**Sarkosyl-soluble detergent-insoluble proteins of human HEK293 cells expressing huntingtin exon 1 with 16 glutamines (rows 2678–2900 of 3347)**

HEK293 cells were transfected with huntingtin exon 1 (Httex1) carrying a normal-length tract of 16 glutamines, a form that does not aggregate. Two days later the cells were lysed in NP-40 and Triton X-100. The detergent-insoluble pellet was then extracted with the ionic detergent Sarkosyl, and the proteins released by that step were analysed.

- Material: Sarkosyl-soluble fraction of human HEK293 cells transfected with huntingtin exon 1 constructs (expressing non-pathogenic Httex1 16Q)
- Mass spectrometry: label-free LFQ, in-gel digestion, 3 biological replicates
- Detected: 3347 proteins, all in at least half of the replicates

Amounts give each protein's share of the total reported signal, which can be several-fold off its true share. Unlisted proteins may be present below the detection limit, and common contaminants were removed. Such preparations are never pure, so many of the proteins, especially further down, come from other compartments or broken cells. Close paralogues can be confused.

- AK4 (Adenylate kinase 4, mitochondrial) [P27144]  5.6 ppm, found in 2 of 3, usual location: mitochondrion
- FAM204A (Protein FAM204A) [Q9H8W3]  5.6 ppm
- SIMC1 (SUMO-interacting motif-containing protein 1) [Q8NDZ2]  5.6 ppm, found in 2 of 3, usual location: nucleus and pml body
- ERAL1 (GTPase Era, mitochondrial) [O75616]  5.5 ppm, usual location: mitochondrion
- MAP7D2 (MAP7 domain-containing protein 2) [Q96T17]  5.5 ppm, usual location: cytoplasm and cytoskeleton
- MELK (Maternal embryonic leucine zipper kinase) [Q14680]  5.5 ppm, usual location: cell membrane
- EEPD1 (Endonuclease/exonuclease/phosphatase family domain-containing protein 1) [Q7L9B9]  5.5 ppm
- UQCRFS1/UQCRFS1P1 (Cytochrome b-c1 complex subunit Rieske, mitochondrial) [P47985]  5.5 ppm, usual location: mitochondrion
- SDF2L1 (Stromal cell-derived factor 2-like protein 1) [Q9HCN8]  5.5 ppm, usual location: endoplasmic reticulum
- ITGB1BP1 (Integrin beta-1-binding protein 1) [O14713]  5.5 ppm, usual location: nucleus and cytoplasm
- AP1M1 (AP-1 complex subunit mu-1) [Q9BXS5]  5.5 ppm, usual location: Golgi and cytoplasmic vesicle
- HPCAL1/HPCA (Hippocalcin-like protein 1) [P37235]  5.5 ppm, usual location: membrane
- PUSL1 (tRNA pseudouridine synthase-like 1) [Q8N0Z8]  5.5 ppm
- MRPL43 (Large ribosomal subunit protein mL43) [Q8N983]  5.5 ppm, usual location: mitochondrion
- CHORDC1 (Cysteine and histidine-rich domain-containing protein 1) [Q9UHD1]  5.4 ppm
- PARS2 (Probable proline--tRNA ligase, mitochondrial) [Q7L3T8]  5.4 ppm, usual location: mitochondrion
- ERCC1 (DNA excision repair protein ERCC-1) [P07992]  5.4 ppm, usual location: nucleus and cytoplasm
- SETMAR (Histone-lysine N-methyltransferase SETMAR) [Q53H47]  5.4 ppm, usual location: nucleus and chromosome
- BBX (HMG box transcription factor BBX) [Q8WY36]  5.4 ppm, usual location: nucleus
- MRPL16 (Large ribosomal subunit protein uL16m) [Q9NX20]  5.4 ppm, usual location: mitochondrion
- UBTD1 (Ubiquitin domain-containing protein 1) [Q9HAC8]  5.4 ppm
- ARL6IP6 (ADP-ribosylation factor-like protein 6-interacting protein 6) [Q8N6S5]  5.4 ppm, usual location: nucleus
- C1QTNF3 (Complement C1q tumor necrosis factor-related protein 3) [Q9BXJ4]  5.3 ppm, usual location: secreted
- RAD51AP1 (RAD51-associated protein 1) [Q96B01]  5.3 ppm, usual location: chromosome and nucleus
- HAT1 (Histone acetyltransferase type B catalytic subunit) [O14929]  5.3 ppm, usual location: nucleus and mitochondrion
- SPIN2B/SPIN2A (Spindlin-2B) [Q9BPZ2]  5.3 ppm, usual location: nucleus
- GRPEL1 (GrpE protein homolog 1, mitochondrial) [Q9HAV7]  5.3 ppm, found in 2 of 3, usual location: mitochondrion
- SLAIN1 (SLAIN motif-containing protein 1) [Q8ND83]  5.3 ppm, found in 2 of 3, usual location: cytoplasm and cytoskeleton
- IDH3A (Isocitrate dehydrogenase [NAD] subunit alpha, mitochondrial) [P50213]  5.3 ppm, usual location: mitochondrion
- GPC4 (Glypican-4) [O75487]  5.3 ppm, usual location: cell membrane and secreted
- NCOR1 (Nuclear receptor corepressor 1) [O75376]  5.3 ppm, usual location: nucleus
- MIOS (GATOR2 complex protein MIOS) [Q9NXC5]  5.3 ppm, usual location: lysosome
- GGH (Gamma-glutamyl hydrolase) [Q92820]  5.3 ppm, usual location: secreted and extracellular space
- MED30 (Mediator of RNA polymerase II transcription subunit 30) [Q96HR3]  5.3 ppm, usual location: nucleus
- CTPS1 (CTP synthase 1) [P17812]  5.3 ppm, usual location: cytoplasm and cytosol
- SIPA1L1 (Signal-induced proliferation-associated 1-like protein 1) [O43166]  5.3 ppm, usual location: cytoplasm and cytoskeleton
- AGTPBP1 (Cytosolic carboxypeptidase 1) [Q9UPW5]  5.3 ppm, usual location: cytoplasm and cytosol
- AK1 (Adenylate kinase isoenzyme 1) [P00568]  5.3 ppm, found in 2 of 3, usual location: cytoplasm
- ZKSCAN8 (Zinc finger protein with KRAB and SCAN domains 8) [Q15776]  5.3 ppm, usual location: nucleus
- ZNHIT6 (Box C/D snoRNA protein 1) [Q9NWK9]  5.2 ppm
- MBD2 (Methyl-CpG-binding domain protein 2) [Q9UBB5]  5.2 ppm, usual location: nucleus and chromosome
- CHTF18 (Chromosome transmission fidelity protein 18 homolog) [Q8WVB6]  5.2 ppm, usual location: nucleus
- AASDHPPT (L-aminoadipate-semialdehyde dehydrogenase-phosphopantetheinyl transferase) [Q9NRN7]  5.2 ppm, usual location: cytoplasm and cytosol
- CWF19L1 (CWF19-like protein 1) [Q69YN2]  5.2 ppm
- GADD45GIP1 (Large ribosomal subunit protein mL64) [Q8TAE8]  5.2 ppm, found in 2 of 3, usual location: mitochondrion and nucleus
- TAF5L (TAF5-like RNA polymerase II p300/CBP-associated factor-associated factor 65 kDa subunit 5L) [O75529]  5.2 ppm, usual location: nucleus
- CCDC180 (Coiled-coil domain-containing protein 180) [Q9P1Z9]  5.2 ppm
- CROCC (Rootletin) [Q5TZA2]  5.1 ppm, found in 2 of 3, usual location: cytoplasm and cytoskeleton
- PRMT5 (Protein arginine N-methyltransferase 5) [O14744]  5.1 ppm, usual location: cytoplasm and nucleus
- GPX8 (Probable glutathione peroxidase 8) [Q8TED1]  5.1 ppm, usual location: membrane
- VAMP7 (Vesicle-associated membrane protein 7) [P51809]  5.1 ppm, usual location: cytoplasmic vesicle and secretory vesicle membrane
- ERP44 (Endoplasmic reticulum resident protein 44) [Q9BS26]  5.1 ppm, usual location: endoplasmic reticulum
- CTSA (Lysosomal protective protein) [P10619]  5.1 ppm, usual location: lysosome
- ESPL1 (Separin) [Q14674]  5.1 ppm, usual location: cytoplasm and nucleus
- ZBTB48 (Zinc finger and BTB domain-containing protein 48) [P10074]  5.1 ppm, found in 2 of 3, usual location: nucleus and chromosome
- COPS7B (COP9 signalosome complex subunit 7b) [Q9H9Q2]  5.1 ppm, usual location: cytoplasm and nucleus
- EFNA5 (Ephrin-A5) [P52803]  5.1 ppm, usual location: cell membrane and membrane
- ARRDC1 (Arrestin domain-containing protein 1) [Q8N5I2]  5.1 ppm, usual location: cell membrane
- NCAPH (Condensin complex subunit 2) [Q15003]  5.1 ppm, usual location: nucleus and cytoplasm
- COPB2 (Coatomer subunit beta') [P35606]  5.1 ppm, usual location: cytoplasm and cytosol
- CYB5R3 (NADH-cytochrome b5 reductase 3) [P00387]  5.1 ppm, usual location: endoplasmic reticulum and mitochondrion
- METTL18 (Histidine protein methyltransferase 1 homolog) [O95568]  5.1 ppm, usual location: cytoplasm and cytosol
- KANSL3 (KAT8 regulatory NSL complex subunit 3) [Q9P2N6]  5.1 ppm, usual location: nucleus and mitochondrion
- RSU1 (Ras suppressor protein 1) [Q15404]  5.1 ppm, found in 2 of 3
- SRSF8 (Serine/arginine-rich splicing factor 8) [Q9BRL6]  5 ppm, found in 2 of 3, usual location: nucleus
- NFIX (Nuclear factor 1 X-type) [Q14938]  5 ppm, usual location: nucleus
- PTCD3 (Small ribosomal subunit protein mS39) [Q96EY7]  5 ppm, usual location: mitochondrion
- USF2 (Upstream stimulatory factor 2) [Q15853]  5 ppm, usual location: nucleus
- CCNT1 (Cyclin-T1) [O60563]  5 ppm, usual location: nucleus
- ZFP64 (Zinc finger protein 64) [Q9NTW7]  5 ppm, usual location: nucleus
- GART (Trifunctional purine biosynthetic protein adenosine-3) [P22102]  5 ppm
- ACAT2 (Acetyl-CoA acetyltransferase, cytosolic) [Q9BWD1]  5 ppm, usual location: cytoplasm and cytosol
- GLUD1/GLUD2 (Glutamate dehydrogenase 1, mitochondrial) [P00367]  4.9 ppm, usual location: mitochondrion and endoplasmic reticulum
- UBTD2 (Ubiquitin domain-containing protein 2) [Q8WUN7]  4.9 ppm, usual location: cytoplasm
- POLG2 (DNA polymerase subunit gamma-2) [Q9UHN1]  4.9 ppm, usual location: mitochondrion
- PLEKHG3 (Pleckstrin homology domain-containing family G member 3) [A1L390]  4.9 ppm, usual location: cytoplasm and cytoskeleton
- MESD (LRP chaperone MESD) [Q14696]  4.9 ppm, usual location: endoplasmic reticulum
- ZEB2 (Zinc finger E-box-binding homeobox 2) [O60315]  4.9 ppm, usual location: nucleus and chromosome
- NPEPPS (Puromycin-sensitive aminopeptidase) [P55786]  4.9 ppm, usual location: cytoplasm and cytosol
- ATF2 (Cyclic AMP-dependent transcription factor ATF-2) [P15336]  4.9 ppm, usual location: nucleus and cytoplasm
- NAA30 (N-alpha-acetyltransferase 30) [Q147X3]  4.9 ppm, found in 2 of 3, usual location: cytoplasm and nucleus
- NDUFA13 (NADH dehydrogenase [ubiquinone] 1 alpha subcomplex subunit 13) [Q9P0J0]  4.9 ppm, found in 2 of 3, usual location: mitochondrion and nucleus
- TOMM22 (Mitochondrial import receptor subunit TOM22 homolog) [Q9NS69]  4.8 ppm, usual location: mitochondrion
- RFXANK (DNA-binding protein RFXANK) [O14593]  4.8 ppm, usual location: cytoplasm and nucleus
- DROSHA (Ribonuclease 3) [Q9NRR4]  4.8 ppm, usual location: nucleus and nucleolus
- PM20D2 (Xaa-Arg dipeptidase) [Q8IYS1]  4.8 ppm
- FOXF2 (Forkhead box protein F2) [Q12947]  4.8 ppm, usual location: nucleus
- DCUN1D3 (DCN1-like protein 3) [Q8IWE4]  4.8 ppm, usual location: cell membrane and cytoplasm
- FKBP8 (Peptidyl-prolyl cis-trans isomerase FKBP8) [Q14318]  4.8 ppm, usual location: mitochondrion
- TPGS1 (Tubulin polyglutamylase complex subunit 1) [Q6ZTW0]  4.8 ppm, usual location: cytoplasm and cytoskeleton
- ZNF800 (Zinc finger protein 800) [Q2TB10]  4.8 ppm, usual location: nucleus
- TAF1C (TATA box-binding protein-associated factor RNA polymerase I subunit C) [Q15572]  4.8 ppm, usual location: nucleus and nucleolus
- PRPS1/PRPS1L1 (Ribose-phosphate pyrophosphokinase 1) [P60891]  4.8 ppm
- ZEB1 (Zinc finger E-box-binding homeobox 1) [P37275]  4.7 ppm, usual location: nucleus
- PMPCB (Mitochondrial-processing peptidase subunit beta) [O75439]  4.7 ppm, usual location: mitochondrion
- ZBTB7A (Zinc finger and BTB domain-containing protein 7A) [O95365]  4.7 ppm, usual location: nucleus
- HAX1 (HCLS1-associated protein X-1) [O00165]  4.7 ppm, usual location: mitochondrion and endoplasmic reticulum
- MEIS1/MEIS2 (Homeobox protein Meis1) [O00470]  4.7 ppm, usual location: nucleus
- SPOP (Speckle-type POZ protein) [O43791]  4.7 ppm, usual location: nucleus and cytoplasm
- HOXB8 (Homeobox protein Hox-B8) [P17481]  4.7 ppm, usual location: nucleus
- POLA2 (DNA polymerase alpha subunit B) [Q14181]  4.7 ppm, usual location: nucleus
- MOB1A/MOB1B (MOB kinase activator 1A) [Q9H8S9]  4.7 ppm
- PRDM15 (PR domain zinc finger protein 15) [P57071]  4.7 ppm, found in 2 of 3, usual location: nucleus
- NISCH (Nischarin) [Q9Y2I1]  4.7 ppm, usual location: cell membrane and cytoplasm
- FBXO11 (F-box only protein 11) [Q86XK2]  4.7 ppm, usual location: nucleus and chromosome
- GABPA (GA-binding protein alpha chain) [Q06546]  4.7 ppm, usual location: nucleus
- PALM2AKAP2 (PALM2-AKAP2 fusion protein) [Q9Y2D5]  4.7 ppm, usual location: apical cell membrane
- ANXA7 (Annexin A7) [P20073]  4.7 ppm, found in 2 of 3
- COMMD9 (COMM domain-containing protein 9) [Q9P000]  4.6 ppm, usual location: nucleus and cytoplasmic vesicle
- OSBPL8 (Oxysterol-binding protein-related protein 8) [Q9BZF1]  4.6 ppm, found in 2 of 3, usual location: endoplasmic reticulum and nucleus
- TAF1A (TATA box-binding protein-associated factor RNA polymerase I subunit A) [Q15573]  4.6 ppm, usual location: nucleus and nucleolus
- ESYT1 (Extended synaptotagmin-1) [Q9BSJ8]  4.6 ppm, usual location: endoplasmic reticulum and cell membrane
- ZC3H10 (Zinc finger CCCH domain-containing protein 10) [Q96K80]  4.6 ppm, usual location: nucleus
- TCAF1 (TRPM8 channel-associated factor 1) [Q9Y4C2]  4.6 ppm, usual location: cell membrane
- TMEM11 (Transmembrane protein 11, mitochondrial) [P17152]  4.6 ppm, usual location: mitochondrion
- KCTD10 (BTB/POZ domain-containing adapter for CUL3-mediated RhoA degradation protein 3) [Q9H3F6]  4.6 ppm, usual location: nucleus
- PDF (Peptide deformylase, mitochondrial) [Q9HBH1]  4.6 ppm, usual location: mitochondrion
- SAP30L (Histone deacetylase complex subunit SAP30L) [Q9HAJ7]  4.6 ppm, usual location: nucleus and nucleolus
- ESCO1 (N-acetyltransferase ESCO1) [Q5FWF5]  4.5 ppm, found in 2 of 3, usual location: nucleus and chromosome
- GATA6 (Transcription factor GATA-6) [Q92908]  4.5 ppm, found in 2 of 3, usual location: nucleus
- YY2 (Transcription factor YY2) [O15391]  4.5 ppm, found in 2 of 3, usual location: nucleus
- POLA1 (DNA polymerase alpha catalytic subunit) [P09884]  4.5 ppm, usual location: nucleus and cytoplasm
- CPA4 (Carboxypeptidase A4) [Q9UI42]  4.5 ppm, found in 2 of 3, usual location: secreted
- PSMD10 (26S proteasome non-ATPase regulatory subunit 10) [O75832]  4.5 ppm, usual location: cytoplasm and nucleus
- CBFB (Core-binding factor subunit beta) [Q13951]  4.5 ppm, usual location: nucleus
- NAA35 (N-alpha-acetyltransferase 35, NatC auxiliary subunit) [Q5VZE5]  4.5 ppm, usual location: cytoplasm
- EIF2B5 (Translation initiation factor eIF2B subunit epsilon) [Q13144]  4.5 ppm, usual location: cytoplasm and cytosol
- NAF1 (H/ACA ribonucleoprotein complex non-core subunit NAF1) [Q96HR8]  4.4 ppm, found in 2 of 3, usual location: cytoplasm and nucleus
- CYFIP1 (Cytoplasmic FMR1-interacting protein 1) [Q7L576]  4.4 ppm, usual location: cytoplasm and perinuclear region
- CHP1 (Calcineurin B homologous protein 1) [Q99653]  4.4 ppm, usual location: nucleus and cytoplasm
- STK26 (Serine/threonine-protein kinase 26) [Q9P289]  4.4 ppm, usual location: cytoplasm and Golgi
- ECD (Protein ecdysoneless homolog) [O95905]  4.4 ppm, usual location: cytoplasm and nucleus
- CCDC134 (Coiled-coil domain-containing protein 134) [Q9H6E4]  4.4 ppm, usual location: endoplasmic reticulum and secreted
- ECI2 (Enoyl-CoA delta isomerase 2) [O75521]  4.4 ppm, usual location: mitochondrion and peroxisome
- BRD9 (Bromodomain-containing protein 9) [Q9H8M2]  4.4 ppm, usual location: nucleus
- UCHL3 (Ubiquitin carboxyl-terminal hydrolase isozyme L3) [P15374]  4.4 ppm, usual location: cytoplasm
- MRPL50 (Large ribosomal subunit protein mL50) [Q8N5N7]  4.4 ppm, usual location: mitochondrion
- SMAD3 (Mothers against decapentaplegic homolog 3) [P84022]  4.4 ppm, usual location: cytoplasm and nucleus
- PRR14 (Proline-rich protein 14) [Q9BWN1]  4.4 ppm, usual location: chromosome and nucleus
- DNPH1 (5-hydroxymethyl-dUMP N-hydrolase) [O43598]  4.4 ppm, usual location: cytoplasm and nucleus
- PLCD3 (1-phosphatidylinositol 4,5-bisphosphate phosphodiesterase delta-3) [Q8N3E9]  4.4 ppm, usual location: membrane and cytoplasm
- ERI1 (3'-5' exoribonuclease 1) [Q8IV48]  4.4 ppm, usual location: cytoplasm and nucleus
- SP2 (Transcription factor Sp2) [Q02086]  4.3 ppm, usual location: nucleus
- NUMB (Protein numb homolog) [P49757]  4.3 ppm, found in 2 of 3, usual location: cell membrane and endosome membrane
- C1orf52 (UPF0690 protein C1orf52) [Q8N6N3]  4.3 ppm
- CXXC1 (CXXC-type zinc finger protein 1) [Q9P0U4]  4.3 ppm, found in 2 of 3, usual location: nucleus
- LRPAP1 (Alpha-2-macroglobulin receptor-associated protein) [P30533]  4.3 ppm, usual location: rough endoplasmic reticulum lumen and endoplasmic reticulum
- ELF2 (ETS-related transcription factor Elf-2) [Q15723]  4.3 ppm, usual location: nucleus
- ZMYND11 (Zinc finger MYND domain-containing protein 11) [Q15326]  4.3 ppm, usual location: nucleus and chromosome
- PTP4A1 (Protein tyrosine phosphatase type IVA 1) [Q93096]  4.3 ppm, found in 2 of 3, usual location: cell membrane and early endosome
- HEY1 (Hairy/enhancer-of-split related with YRPW motif protein 1) [Q9Y5J3]  4.3 ppm, usual location: nucleus
- RGMA (Repulsive guidance molecule A) [Q96B86]  4.3 ppm, found in 2 of 3, usual location: cell membrane
- CLP1 (Polyribonucleotide 5'-hydroxyl-kinase Clp1) [Q92989]  4.3 ppm, found in 2 of 3, usual location: nucleus
- RSPRY1 (RING finger and SPRY domain-containing protein 1) [Q96DX4]  4.3 ppm, found in 2 of 3, usual location: secreted
- MYC (Myc proto-oncogene protein) [P01106]  4.2 ppm, found in 2 of 3, usual location: nucleus and nucleoplasm
- NCR3LG1 (Natural cytotoxicity triggering receptor 3 ligand 1) [Q68D85]  4.2 ppm, usual location: cell membrane
- ZNHIT1 (Zinc finger HIT domain-containing protein 1) [O43257]  4.2 ppm, usual location: nucleus
- SSX2IP (Afadin- and alpha-actinin-binding protein) [Q9Y2D8]  4.2 ppm, found in 2 of 3, usual location: cell junction and adherens junction
- NMT2 (Glycylpeptide N-tetradecanoyltransferase 2) [O60551]  4.2 ppm, usual location: cytoplasm and membrane
- TAF3 (Transcription initiation factor TFIID subunit 3) [Q5VWG9]  4.2 ppm, usual location: nucleus
- SCAI (Protein SCAI) [Q8N9R8]  4.2 ppm, usual location: membrane and nucleus
- PTCD1 (Pentatricopeptide repeat-containing protein 1, mitochondrial) [O75127]  4.2 ppm, usual location: mitochondrion
- IQCB1 (IQ calmodulin-binding motif-containing protein 1) [Q15051]  4.2 ppm, found in 2 of 3, usual location: cytoplasm and cytoskeleton
- FKBP10 (Peptidyl-prolyl cis-trans isomerase FKBP10) [Q96AY3]  4.2 ppm, usual location: endoplasmic reticulum
- MBD4 (Methyl-CpG-binding domain protein 4) [O95243]  4.2 ppm, usual location: nucleus
- GNAO1 (Guanine nucleotide-binding protein G(o) subunit alpha) [P09471]  4.1 ppm, usual location: cell membrane and membrane
- GSTM3 (Glutathione S-transferase Mu 3) [P21266]  4.1 ppm, usual location: cytoplasm
- RAB8A (Ras-related protein Rab-8A) [P61006]  4.1 ppm, usual location: cell membrane and Golgi
- PRKRIP1 (PRKR-interacting protein 1) [Q9H875]  4.1 ppm, found in 2 of 3, usual location: nucleus and nucleolus
- CEP350 (Centrosome-associated protein 350) [Q5VT06]  4.1 ppm, usual location: cytoplasm and cytoskeleton
- MSL3 (MSL complex subunit 3) [Q8N5Y2]  4.1 ppm, found in 2 of 3, usual location: nucleus
- HSPA4L (Heat shock 70 kDa protein 4L) [O95757]  4.1 ppm, usual location: cytoplasm and nucleus
- RSBN1 (Lysine-specific demethylase 9) [Q5VWQ0]  4.1 ppm, usual location: nucleus
- WDR77 (Methylosome protein WDR77) [Q9BQA1]  4.1 ppm, usual location: nucleus and cytoplasm
- LRRC1 (Leucine-rich repeat-containing protein 1) [Q9BTT6]  4.1 ppm, usual location: cytoplasm and membrane
- NKX2-4/NKX2-1 (Homeobox protein Nkx-2.4) [Q9H2Z4]  4.1 ppm, usual location: nucleus
- GNG2 (Guanine nucleotide-binding protein G(I)/G(S)/G(O) subunit gamma-2) [P59768]  4 ppm, found in 2 of 3, usual location: cell membrane
- SUGT1 (Protein SGT1 homolog) [Q9Y2Z0]  4 ppm, found in 2 of 3, usual location: cytoplasm and nucleus
- FAM193B (Protein FAM193B) [Q96PV7]  4 ppm, usual location: cytoplasm and nucleus
- PAGR1 (PAXIP1-associated glutamate-rich protein 1) [Q9BTK6]  4 ppm, found in 2 of 3, usual location: nucleus
- GPATCH1 (G patch domain-containing protein 1) [Q9BRR8]  4 ppm
- CDK10 (Cyclin-dependent kinase 10) [Q15131]  4 ppm, usual location: cytoplasm and cytoskeleton
- VTI1B (Vesicle transport through interaction with t-SNAREs homolog 1B) [Q9UEU0]  4 ppm, usual location: early endosome membrane and late endosome membrane
- CDK4 (Cyclin-dependent kinase 4) [P11802]  4 ppm, usual location: cytoplasm and nucleus
- HACD2 (Very-long-chain (3R)-3-hydroxyacyl-CoA dehydratase 2) [Q6Y1H2]  4 ppm, usual location: endoplasmic reticulum
- HMBOX1 (Homeobox-containing protein 1) [Q6NT76]  4 ppm, usual location: nucleus and cytoplasm
- CFAP58 (Cilia- and flagella-associated protein 58) [Q5T655]  4 ppm, found in 2 of 3, usual location: cell projection and cilium
- MYPOP (Myb-related transcription factor, partner of profilin) [Q86VE0]  4 ppm, usual location: nucleus
- PSMC1 (26S proteasome regulatory subunit 4) [P62191]  4 ppm, found in 2 of 3, usual location: cytoplasm and nucleus
- RSRC2 (Arginine/serine-rich coiled-coil protein 2) [Q7L4I2]  4 ppm
- MSANTD4 (Myb/SANT-like DNA-binding domain-containing protein 4) [Q8NCY6]  4 ppm, found in 2 of 3
- FHL2 (Four and a half LIM domains protein 2) [Q14192]  4 ppm, usual location: cytoplasm and nucleus
- USP16 (Ubiquitin carboxyl-terminal hydrolase 16) [Q9Y5T5]  4 ppm, usual location: nucleus and cytoplasm
- RAD54L2 (Helicase ARIP4) [Q9Y4B4]  3.9 ppm, usual location: nucleus
- WWP2 (NEDD4-like E3 ubiquitin-protein ligase WWP2) [O00308]  3.9 ppm, usual location: nucleus
- ANLN (Anillin) [Q9NQW6]  3.9 ppm, usual location: nucleus and cytoplasm
- CYC1 (Cytochrome c1, heme protein, mitochondrial) [P08574]  3.9 ppm, usual location: mitochondrion
- MTCH2 (Mitochondrial carrier homolog 2) [Q9Y6C9]  3.9 ppm, usual location: mitochondrion
- PPP2R2A (Serine/threonine-protein phosphatase 2A 55 kDa regulatory subunit B alpha isoform) [P63151]  3.9 ppm
- GLB1 (Beta-galactosidase) [P16278]  3.9 ppm, found in 2 of 3, usual location: lysosome and cytoplasm
- NIPSNAP1 (Protein NipSnap homolog 1) [Q9BPW8]  3.9 ppm, usual location: mitochondrion
- FANCD2 (Fanconi anemia group D2 protein) [Q9BXW9]  3.9 ppm, usual location: nucleus
- LRRC40 (Leucine-rich repeat-containing protein 40) [Q9H9A6]  3.9 ppm
- ZNF397 (Zinc finger protein 397) [Q8NF99]  3.9 ppm, found in 2 of 3, usual location: nucleus and cytoplasm
- PWWP2A (PWWP domain-containing protein 2A) [Q96N64]  3.9 ppm, usual location: nucleus
- TMOD1 (Tropomodulin-1) [P28289]  3.9 ppm, found in 2 of 3, usual location: cytoplasm and cytoskeleton
- SLIT2 (Slit homolog 2 protein) [O94813]  3.9 ppm, usual location: secreted
- FAM169A (Soluble lamin-associated protein of 75 kDa) [Q9Y6X4]  3.9 ppm, usual location: nucleus
- CLSPN (Claspin) [Q9HAW4]  3.9 ppm, found in 2 of 3, usual location: nucleus
- SMARCD3 (SWI/SNF-related matrix-associated actin-dependent regulator of chromatin subfamily D member 3) [Q6STE5]  3.8 ppm, found in 2 of 3, usual location: nucleus
- H1-6 (Histone H1t) [P22492]  3.8 ppm, usual location: nucleus and chromosome
- UFL1 (E3 UFM1-protein ligase 1) [O94874]  3.8 ppm, usual location: endoplasmic reticulum and cytoplasm
- PSRC1 (Proline/serine-rich coiled-coil protein 1) [Q6PGN9]  3.8 ppm, found in 2 of 3, usual location: cytoplasm and cytoskeleton
- SMAD4 (Mothers against decapentaplegic homolog 4) [Q13485]  3.8 ppm, found in 2 of 3, usual location: cytoplasm and nucleus
- UHRF2 (E3 ubiquitin-protein ligase UHRF2) [Q96PU4]  3.8 ppm, found in 2 of 3, usual location: nucleus and chromosome
- DLX1 (Homeobox protein DLX-1) [P56177]  3.8 ppm, usual location: nucleus
- SLF2 (SMC5-SMC6 complex localization factor protein 2) [Q8IX21]  3.8 ppm, usual location: nucleus and pml body
- CNP (2',3'-cyclic-nucleotide 3'-phosphodiesterase) [P09543]  3.8 ppm, found in 2 of 3, usual location: membrane and melanosome
- VPS26A (Vacuolar protein sorting-associated protein 26A) [O75436]  3.8 ppm, usual location: cytoplasm and endosome membrane
- NTMT1 (N-terminal Xaa-Pro-Lys N-methyltransferase 1) [Q9BV86]  3.8 ppm, usual location: nucleus
- LTN1 (E3 ubiquitin-protein ligase listerin) [O94822]  3.8 ppm, usual location: cytoplasm and cytosol
- PATL1 (Protein PAT1 homolog 1) [Q86TB9]  3.8 ppm, usual location: cytoplasm and p-body
- TTC9C (Tetratricopeptide repeat protein 9C) [Q8N5M4]  3.7 ppm